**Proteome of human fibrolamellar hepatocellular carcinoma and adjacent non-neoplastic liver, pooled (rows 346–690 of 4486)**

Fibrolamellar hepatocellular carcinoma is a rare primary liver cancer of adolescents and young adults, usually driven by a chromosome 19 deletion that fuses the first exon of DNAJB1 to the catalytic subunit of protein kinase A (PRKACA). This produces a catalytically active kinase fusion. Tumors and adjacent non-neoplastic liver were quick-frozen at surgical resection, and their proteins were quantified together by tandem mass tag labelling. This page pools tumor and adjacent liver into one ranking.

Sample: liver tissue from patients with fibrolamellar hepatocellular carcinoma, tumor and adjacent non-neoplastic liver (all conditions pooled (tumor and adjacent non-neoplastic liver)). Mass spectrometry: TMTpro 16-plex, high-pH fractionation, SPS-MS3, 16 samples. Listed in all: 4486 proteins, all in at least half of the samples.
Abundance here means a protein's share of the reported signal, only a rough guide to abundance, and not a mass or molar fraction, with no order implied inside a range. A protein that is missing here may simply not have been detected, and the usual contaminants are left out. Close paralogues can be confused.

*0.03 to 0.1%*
Gene,Protein name
ACAD11,Acyl-CoA dehydrogenase family member 11
ACADM,"Medium-chain specific acyl-CoA dehydrogenase, mitochondrial"
ACAT2,"Acetyl-CoA acetyltransferase, cytosolic"
ACOX2,Peroxisomal acyl-coenzyme A oxidase 2
ACSS3,"Acyl-CoA synthetase short-chain family member 3, mitochondrial"
ACTB,"Actin, cytoplasmic 1"
ACTR2,Actin-related protein 2
ACTR3,Actin-related protein 3
ADK,Adenosine kinase
AK1,Adenylate kinase isoenzyme 1
AK3,"GTP:AMP phosphotransferase AK3, mitochondrial"
AKR1B10/AKR1B15,Aldo-keto reductase family 1 member B10
AKR1C4,Aldo-keto reductase family 1 member C4
AKR1D1,Aldo-keto reductase family 1 member D1
ALDH1B1,"Aldehyde dehydrogenase X, mitochondrial"
ALDH8A1,2-aminomuconic semialdehyde dehydrogenase
ALDOA,Fructose-bisphosphate aldolase A
AMDHD1,Probable imidazolonepropionase
ANPEP,Aminopeptidase N
ANXA1,Annexin A1
ANXA7,Annexin A7
AP1B1,AP-1 complex subunit beta-1
AP2A1,AP-2 complex subunit alpha-1
APMAP,Adipocyte plasma membrane-associated protein
ARCN1,Coatomer subunit delta
ARF1/ARF3,ADP-ribosylation factor 1
ARHGDIA,Rho GDP-dissociation inhibitor 1
ARL8A,ADP-ribosylation factor-like protein 8A
ARPC3,Actin-related protein 2/3 complex subunit 3
ASAH1,Acid ceramidase
ASPN,Asporin
ATL3,Atlastin-3
ATP1A1,Sodium/potassium-transporting ATPase subunit alpha-1
ATP2A2,Sarcoplasmic/endoplasmic reticulum calcium ATPase 2
ATP5PD,"ATP synthase peripheral stalk subunit d, mitochondrial"
ATP5PO,"ATP synthase peripheral stalk subunit OSCP, mitochondrial"
ATP6V1A,V-type proton ATPase catalytic subunit A
B4DLN1,Mitochondrial dicarboxylate carrier
BAAT,Bile acid-CoA:amino acid N-acyltransferase
BDH1,"D-beta-hydroxybutyrate dehydrogenase, mitochondrial"
BPHL,Serine hydrolase BPHL
C4BPA,C4b-binding protein alpha chain
CA1,Carbonic anhydrase 1
CALU,Calumenin
CAND1,Cullin-associated NEDD8-dissociated protein 1
CAPN1,Calpain-1 catalytic subunit
CAPZA1,F-actin-capping protein subunit alpha-1
CAPZA2,F-actin-capping protein subunit alpha-2
CBS,Cystathionine beta-synthase
CCT4,T-complex protein 1 subunit delta
CCT6A,T-complex protein 1 subunit zeta
CES2,Cocaine esterase
CLEC4M,C-type lectin domain family 4 member M
CLIC1,Chloride intracellular channel protein 1
CLYBL,"Citramalyl-CoA lyase, mitochondrial"
CMBL,Carboxymethylenebutenolidase homolog
CMPK1,UMP-CMP kinase
COL6A1,Collagen alpha-1(VI) chain
CORO1A,Coronin-1A
COX4I1,"Cytochrome c oxidase subunit 4 isoform 1, mitochondrial"
CP,Ceruloplasmin
CRAT,Carnitine O-acetyltransferase
CSTB,Cystatin-B
CTNND1,Catenin delta-1
CTSA,Lysosomal protective protein
CYB5A,Cytochrome b5
CYFIP1,Cytoplasmic FMR1-interacting protein 1
CYP27A1,"Sterol 26-hydroxylase, mitochondrial"
CYP2C8,Cytochrome P450 2C8
CYP2E1,Cytochrome P450 2E1
CYP3A4,Cytochrome P450 3A4
CYP4F11,Cytochrome P450 4F11
CYP8B1,7-alpha-hydroxycholest-4-en-3-one 12-alpha-hydroxylase
DARS1,"Aspartate--tRNA ligase, cytoplasmic"
DBT,"Lipoamide acyltransferase component of branched-chain alpha-keto acid dehydrogenase complex, mitochondrial"
DCTN1,Dynactin subunit 1
DDAH2,Putative hydrolase DDAH2
DDT/DDTL,D-dopachrome decarboxylase
DDX1,ATP-dependent RNA helicase DDX1
DDX17,Probable ATP-dependent RNA helicase DDX17
DDX39B,Spliceosome RNA helicase DDX39B
DDX3X,ATP-dependent RNA helicase DDX3X
DHX9,ATP-dependent RNA helicase A
DIAPH1,Protein diaphanous homolog 1
DLD,"Dihydrolipoyl dehydrogenase, mitochondrial"
DNAJA2,DnaJ homolog subfamily A member 2
DNM2,Dynamin-2
DPP3,Dipeptidyl peptidase 3
DPYSL2,Dihydropyrimidinase-related protein 2
DSTN,Destrin
ECI1,"Enoyl-CoA delta isomerase 1, mitochondrial"
ECI2,Enoyl-CoA delta isomerase 2
EEA1,Early endosome antigen 1
EEF1D,Elongation factor 1-delta
EHD1,EH domain-containing protein 1
EHD2,EH domain-containing protein 2
EIF2S3/EIF2S3B,Eukaryotic translation initiation factor 2 subunit 3
EIF3C/EIF3CL,Eukaryotic translation initiation factor 3 subunit C
EIF3E,Eukaryotic translation initiation factor 3 subunit E
EIF3L,Eukaryotic translation initiation factor 3 subunit L
EIF4G1,Eukaryotic translation initiation factor 4 gamma 1
EPB41L2,Band 4.1-like protein 2
ERLIN2,Erlin-2
ERP29,Endoplasmic reticulum resident protein 29
ERP44,Endoplasmic reticulum resident protein 44
ETFDH,"Electron transfer flavoprotein-ubiquinone oxidoreductase, mitochondrial"
EZR,Ezrin
FAHD1,"Oxaloacetate tautomerase FAHD1, mitochondrial"
FAHD2A/FAHD2B,"Oxaloacetate tautomerase FAHD2A, mitochondrial"
FECH,"Ferrochelatase, mitochondrial"
FERMT2,Fermitin family homolog 2
FHL1,Four and a half LIM domains protein 1
FKBP4,Peptidyl-prolyl cis-trans isomerase FKBP4
FSCN1,Fascin
FTL,Ferritin light chain
GALK1,Galactokinase
GALM,Galactose mutarotase
GARS1,Glycine--tRNA ligase
GART,Trifunctional purine biosynthetic protein adenosine-3
GATD3,"Glutamine amidotransferase-like class 1 domain-containing protein 3, mitochondrial"
GBE1,"1,4-alpha-glucan-branching enzyme"
GCLC,Glutamate--cysteine ligase catalytic subunit
GCN1,Stalled ribosome sensor GCN1
GDA,Guanine deaminase
GGH,Gamma-glutamyl hydrolase
GK/GK3,Glycerol kinase
GLB1,Beta-galactosidase
GLO1,Lactoylglutathione lyase
GLOD4,
GLYAT,Glycine N-acyltransferase
GRHPR,Glyoxylate reductase/hydroxypyruvate reductase
GSN,Gelsolin
GSR,"Glutathione reductase, mitochondrial"
GSTP1,Glutathione S-transferase P
H2AX,Histone H2AX
H6PD,GDH/6PGL endoplasmic bifunctional protein
HAAO,"3-hydroxyanthranilate 3,4-dioxygenase"
HAGH,"Hydroxyacylglutathione hydrolase, mitochondrial"
HAL,Histidine ammonia-lyase
HBD,Hemoglobin subunit delta
HDHD3,Haloacid dehalogenase-like hydrolase domain-containing protein 3
HGD,"Homogentisate 1,2-dioxygenase"
HKDC1,Hexokinase HKDC1
HMGB1/HMGB1P1,High mobility group protein B1
HNRNPA1/HNRNPA1L3/HNRNPA1L2,Heterogeneous nuclear ribonucleoprotein A1
HNRNPA2B1,Heterogeneous nuclear ribonucleoproteins A2/B1
HNRNPAB,Heterogeneous nuclear ribonucleoprotein A/B
HNRNPD,Heterogeneous nuclear ribonucleoprotein D0
HNRNPL,Heterogeneous nuclear ribonucleoprotein L
HNRNPUL2,Heterogeneous nuclear ribonucleoprotein U-like protein 2
HSD11B1,11-beta-hydroxysteroid dehydrogenase 1
HSD17B10,3-hydroxyacyl-CoA dehydrogenase type-2
HSD17B2,17-beta-hydroxysteroid dehydrogenase type 2
HSD17B6,17-beta-hydroxysteroid dehydrogenase type 6
HSPE1-MOB4,"10 kDa heat shock protein, mitochondrial"
IARS1,"Isoleucine--tRNA ligase, cytoplasmic"
IARS2,"Isoleucine--tRNA ligase, mitochondrial"
IGHA1,Immunoglobulin heavy constant alpha 1
IGLC2/IGLC3/IGLC6,Immunoglobulin lambda constant 2
IGLL5/IGLC1,Immunoglobulin lambda-like polypeptide 5
ILF2,Interleukin enhancer-binding factor 2
ILF3,Interleukin enhancer-binding factor 3
ILK,Scaffold protein ILK
IMMT,MICOS complex subunit MIC60
IPO5,Importin-5
ITIH2,Inter-alpha-trypsin inhibitor heavy chain H2
ITPR2,"Inositol 1,4,5-trisphosphate-gated calcium channel ITPR2"
KARS1,Lysine--tRNA ligase
KHSRP,Far upstream element-binding protein 2
KIF5B,Kinesin-1 heavy chain
KPNB1,Importin subunit beta-1
KRT7,"Keratin, type II cytoskeletal 7"
LACTB,"Serine beta-lactamase-like protein LACTB, mitochondrial"
LAMP1,Lysosome-associated membrane glycoprotein 1
LETM1,Mitochondrial proton/calcium exchanger protein
LMNB2,Lamin-B2
LRRFIP1,Leucine-rich repeat flightless-interacting protein 1
LTA4H,Leukotriene A-4 hydrolase
MACF1,"Microtubule-actin cross-linking factor 1, isoforms 1/2/3/4/5"
MAP4,Microtubule-associated protein 4
MCCC1,"Methylcrotonoyl-CoA carboxylase subunit alpha, mitochondrial"
MCCC2,"Methylcrotonoyl-CoA carboxylase beta chain, mitochondrial"
MDH1,"Malate dehydrogenase, cytoplasmic"
MIA3,Transport and Golgi organization protein 1 homolog
MLEC,Malectin
MT-CO2,Cytochrome c oxidase subunit 2
MT1H,Metallothionein-1H
MTARC2,Mitochondrial amidoxime reducing component 2
MYDGF,Myeloid-derived growth factor
MYO18A,Unconventional myosin-XVIIIa
MYO1B,Unconventional myosin-Ib
MYO1C,Unconventional myosin-Ic
NADK2,"NAD kinase 2, mitochondrial"
NANS,N-acetylneuraminate-9-phosphate synthase
NDUFS1,"NADH-ubiquinone oxidoreductase 75 kDa subunit, mitochondrial"
NDUFS2,"NADH dehydrogenase [ubiquinone] iron-sulfur protein 2, mitochondrial"
NDUFS3,"NADH dehydrogenase [ubiquinone] iron-sulfur protein 3, mitochondrial"
NIPSNAP3A,Protein NipSnap homolog 3A
NOMO2/NOMO3,BOS complex subunit NOMO2
NONO,Non-POU domain-containing octamer-binding protein
NPC2,NPC intracellular cholesterol transporter 2
NPEPPS,Puromycin-sensitive aminopeptidase
NUDC,Nuclear migration protein nudC
OAT,"Ornithine aminotransferase, mitochondrial"
OLA1,Obg-like ATPase 1
OPA1,"Dynamin-like GTPase OPA1, mitochondrial"
OSBP,Oxysterol-binding protein 1
P4HA1,Prolyl 4-hydroxylase subunit alpha-1
PABPC1/PABPC3,Polyadenylate-binding protein 1
PAICS,Bifunctional phosphoribosylaminoimidazole carboxylase/phosphoribosylaminoimidazole succinocarboxamide synthetase
PAPSS2,Bifunctional 3'-phosphoadenosine 5'-phosphosulfate synthase 2
PARK7,Parkinson disease protein 7
PARP1,Poly [ADP-ribose] polymerase 1
PBLD,Phenazine biosynthesis-like domain-containing protein
PCCB,"Propionyl-CoA carboxylase beta chain, mitochondrial"
PCYOX1,Prenylcysteine oxidase 1
PDIA5,Protein disulfide-isomerase A5
PDIA6,Protein disulfide-isomerase A6
PDLIM5,PDZ and LIM domain protein 5
PDXK,Pyridoxal kinase
PECR,Peroxisomal trans-2-enoyl-CoA reductase
PFKL,"ATP-dependent 6-phosphofructokinase, liver type"
PGAM1,Phosphoglycerate mutase 1
PGD,"6-phosphogluconate dehydrogenase, decarboxylating"
PGM2,Phosphopentomutase
PHB1,Prohibitin 1
PHGDH,D-3-phosphoglycerate dehydrogenase
PIPOX,Peroxisomal sarcosine oxidase
PITRM1,"Presequence protease, mitochondrial"
PKLR,Pyruvate kinase PKLR
PLG,Plasminogen
PNP,Purine nucleoside phosphorylase
PON1,Serum paraoxonase/arylesterase 1
PPA1,Inorganic pyrophosphatase
PPA2,"Inorganic pyrophosphatase 2, mitochondrial"
PPIF,"Peptidyl-prolyl cis-trans isomerase F, mitochondrial"
PPP1CB,Serine/threonine-protein phosphatase PP1-beta catalytic subunit
PRDX3,"Thioredoxin-dependent peroxide reductase, mitochondrial"
PRDX5,"Peroxiredoxin-5, mitochondrial"
PREP,Prolyl endopeptidase
PRKAR2A,cAMP-dependent protein kinase type II-alpha regulatory subunit
PRPF8,Pre-mRNA-processing-splicing factor 8
PSAT1,Phosphoserine aminotransferase
PSMA3,Proteasome subunit alpha type-3
PSMA5,Proteasome subunit alpha type-5
PSMA6,Proteasome subunit alpha type-6
PSMB2,Proteasome subunit beta type-2
PSMC2,26S proteasome regulatory subunit 7
PSMC4,26S proteasome regulatory subunit 6B
PSMC5,26S proteasome regulatory subunit 8
PSMD1,26S proteasome non-ATPase regulatory subunit 1
PSMD2,26S proteasome non-ATPase regulatory subunit 2
PSMD3,26S proteasome non-ATPase regulatory subunit 3
PSME2,Proteasome activator complex subunit 2
PYGB,"Glycogen phosphorylase, brain form"
RAB1A,Ras-related protein Rab-1A
RAB7A,Ras-related protein Rab-7a
RACK1,Small ribosomal subunit protein RACK1
RBP1,Retinol-binding protein 1
RDH16,Retinol dehydrogenase 16
RDX,Radixin
RGN,Regucalcin
RIDA,2-iminobutanoate/2-iminopropanoate deaminase
RMDN3,Regulator of microtubule dynamics protein 3
RNF213,E3 ubiquitin-protein ligase RNF213
RNH1,Ribonuclease inhibitor
RNPEP,Aminopeptidase B
RPL10A,Large ribosomal subunit protein uL1
RPL11,Large ribosomal subunit protein uL5
RPL12,Large ribosomal subunit protein uL11
RPL23A,Large ribosomal subunit protein uL23
RPL36AL/RPL36A,Ribosomal protein eL42-like
RPL4,Large ribosomal subunit protein uL4
RPL6,Large ribosomal subunit protein eL6
RPL7,Large ribosomal subunit protein uL30
RPL7A,Large ribosomal subunit protein eL8
RPS12,Small ribosomal subunit protein eS12
RPS17,Small ribosomal subunit protein eS17
RPS21,Small ribosomal subunit protein eS21
RPS27A/UBC,Ubiquitin-ribosomal protein eS31 fusion protein
RPS3,Small ribosomal subunit protein uS3
RPS3A,Small ribosomal subunit protein eS1
RPS4X,"Small ribosomal subunit protein eS4, X isoform"
RPS5,Small ribosomal subunit protein uS7
RPS7,Small ribosomal subunit protein eS7
RTCB,RNA-splicing ligase RtcB homolog
S100A8,Protein S100-A8
SAMHD1,Deoxynucleoside triphosphate triphosphohydrolase SAMHD1
SEC14L2,SEC14-like protein 2
SEC23A,Protein transport protein Sec23A
SEPTIN11,Septin-11
SEPTIN5,Septin-5
SEPTIN7,Septin-7
SEPTIN9,Septin-9
SERPINH1,Serpin H1
SF3B1,Splicing factor 3B subunit 1
SFPQ,"Splicing factor, proline- and glutamine-rich"
SFXN1,Sideroflexin-1
SHMT2,"Serine hydroxymethyltransferase, mitochondrial"
SLC25A1,"Tricarboxylate transport protein, mitochondrial"
SLC25A20,Mitochondrial carnitine/acylcarnitine carrier protein
SMC3,Structural maintenance of chromosomes protein 3
SNRNP200,U5 small nuclear ribonucleoprotein 200 kDa helicase
SNX2,Sorting nexin-2
SQOR,"Sulfide:quinone oxidoreductase, mitochondrial"
SSB,Lupus La protein
ST13/ST13P5/ST13P4,Hsc70-interacting protein
STAT1,Signal transducer and activator of transcription 1-alpha/beta
STOM,Stomatin
SUCLG2,"Succinate--CoA ligase [GDP-forming] subunit beta, mitochondrial"
SULT1A1,Sulfotransferase 1A1
SULT2A1,Sulfotransferase 2A1
TAGLN,Transgelin
TARS1,"Threonine--tRNA ligase 1, cytoplasmic"
TFG,Protein TFG
TMED10,Transmembrane emp24 domain-containing protein 10
TMOD3,Tropomodulin-3
TNXB,Tenascin-X
TPM1,Tropomyosin 1
TPM3,Tropomyosin 3
TPP2,Tripeptidyl-peptidase 2
TPR,Nucleoprotein TPR
TRIM25,E3 ubiquitin/ISG15 ligase TRIM25
TUBB4B,Tubulin beta-4B chain
TXNDC5,Thioredoxin domain-containing protein 5
UBE2N/UBE2NL,Ubiquitin-conjugating enzyme E2 N
UBE2V2,Ubiquitin-conjugating enzyme E2 variant 2
UFL1,E3 UFM1-protein ligase 1
UGGT1,UDP-glucose:glycoprotein glucosyltransferase 1
UGT1A4,UDP-glucuronosyltransferase 1A4
UGT2B7,UDP-glucuronosyltransferase 2B7
UPB1,Beta-ureidopropionase
UQCRC1,"Cytochrome b-c1 complex subunit 1, mitochondrial"
USP5,Ubiquitin carboxyl-terminal hydrolase 5
USP7,Ubiquitin carboxyl-terminal hydrolase 7
USP9X,Ubiquitin carboxyl-terminal hydrolase 9X
UTRN,Utrophin
VPS35,Vacuolar protein sorting-associated protein 35
VWA8,von Willebrand factor A domain-containing protein 8
WARS1,"Tryptophan--tRNA ligase, cytoplasmic"
WDR1,WD repeat-containing protein 1
XDH,Xanthine dehydrogenase/oxidase
XRCC5,X-ray repair cross-complementing protein 5
YARS1,"Tyrosine--tRNA ligase, cytoplasmic"
YWHAG,14-3-3 protein gamma